Title: HSP70-14 Heat shock 70 kDa protein 14 in Arabidopsis thaliana

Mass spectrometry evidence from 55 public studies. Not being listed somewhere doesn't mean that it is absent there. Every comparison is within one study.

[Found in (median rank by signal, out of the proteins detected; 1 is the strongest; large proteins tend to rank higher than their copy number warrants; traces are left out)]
- cell suspension culture [rank 77 of 4800 (1 study)]
- root [rank 200 of 5700 (6 studies, 160 to 1800)]
- mature pollen [rank 190 of 3700 (1 study)]
- cultured cells [rank 220 of 5100 (2 studies, 130 to 320)]
- whole plant [rank 230 of 4600 (5 studies, 120 to 5500)]
- embryo [rank 230 of 1900 (1 study)]
- seedling [rank 350 of 4200 (16 studies, middle half 270 to 450)]
- seedling (Arabidopsis thaliana with Actinacidiphila cocklensis) [rank 350 of 2400 (1 study)]
- rosette [rank 490 of 3800 (3 studies, 240 to 530)]
- seedling (Arabidopsis thaliana with Actinacidiphila bryophytorum) [rank 400 of 2400 (1 study)]
- dry seed [rank 460 of 2800 (1 study)]
- shoot [rank 760 of 4400 (5 studies, 300 to 3000)]
- seed [rank 540 of 1400 (3 studies, 500 to 890)]
- leaf [rank 830 of 3200 (5 studies, 400 to 1600)]

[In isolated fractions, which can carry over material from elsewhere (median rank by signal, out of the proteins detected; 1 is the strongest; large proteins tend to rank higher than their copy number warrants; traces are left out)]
- cotyledon, soluble fraction [rank 34 of 1800 (1 study)]
- cell suspension culture, soluble fraction [rank 79 of 6000 (1 study)]
- leaf, ammonium sulfate fraction [rank 120 of 1300 (1 study)]
- hypocotyl, cytosol [rank 180 of 2900 (1 study)]
- inflorescence, nuclei-enriched extract [rank 270 of 3200 (1 study)]
- hypocotyl, membranes [rank 250 of 910 (1 study)]
- chloroplasts [rank 660 of 3700 (1 study)]
- root, plasma membrane [rank 1000 of 4800 (1 study)]

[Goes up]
- jasmonic acid vs control medium — chromatin-enriched fraction of 5-day-old etiolated Arabidopsis thaliana al6 mutant seedling shoots — 18-fold (n=3)
- G. diazotrophicus PAL5 volatiles (21 days) vs no volatiles — roots of Arabidopsis thaliana seedlings — 2-fold (n=3)

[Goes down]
- cold (5 °C, 7 days) in the dark vs 20 °C at standard light, both with dexamethasone — leaves of hydroponically grown Arabidopsis thaliana plants carrying dexamethasone-inducible Agrobacterium ipt (DEX:IPT) — 1.6-fold
- 72 h vs 48 h after imbibition — seeds of Arabidopsis thaliana Col-0 — 4.5-fold (n=3)

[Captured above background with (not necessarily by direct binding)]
- TPLATE-SWM-GFP pull-down vs Col-0 control — anti-GFP pull-downs from 4-day-old Arabidopsis thaliana seedlings — quantified only in TPLATE-SWM-GFP (n=3)
- TurboID-YFP-REM1.2 vs Col-0 without TurboID, both in 0.5 M sorbitol for 15 min — streptavidin pull-downs of biotinylated proteins from five-day-old Arabidopsis thaliana seedlings — quantified only in REM1.2 sorbitol (n=3)